# KLC3 (Kinesin light chain 3), Bos taurus [Q2TBQ9]

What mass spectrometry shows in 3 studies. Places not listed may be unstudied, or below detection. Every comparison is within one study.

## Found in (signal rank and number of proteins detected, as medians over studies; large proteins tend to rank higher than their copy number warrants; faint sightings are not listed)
• rumen epithelium — #1100 of 3000 (1 study)
• arcuate nucleus — #2000 of 4300 (1 study)
• testis — #2700 of 4400 (1 study)